## HSPA13 (Uncharacterized protein) in Gallus gallus

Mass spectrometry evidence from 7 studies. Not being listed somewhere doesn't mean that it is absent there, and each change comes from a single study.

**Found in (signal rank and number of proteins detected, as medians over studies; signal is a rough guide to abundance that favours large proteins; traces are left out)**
- brain | #780 of 6300 (1 study)
- embryonic fibroblasts | #1400 of 2300 (1 study)
- liver | #2300 of 5300 (1 study)
- DT40 cells | #3200 of 6100 (1 study)
- chondrogenic micromass culture | #3400 of 5900 (1 study)
- bursa of Fabricius (Gallus gallus with Reticuloendotheliosis virus) | #3800 of 5600 (1 study)

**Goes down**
- chondrogenic micromass cultures from chicken embryonic limb bud chondroprogenitor cells; day 6 vs day 1 of chondrogenic culture: 1.8x (n=3)

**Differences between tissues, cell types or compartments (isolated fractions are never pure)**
- Gallus gallus embryo cells; migrasomes (collagen) vs cell body: 2.2x higher (n=3)
- Gallus gallus embryo cells; migrasomes (trypsin) vs cell body: 2x higher (n=2)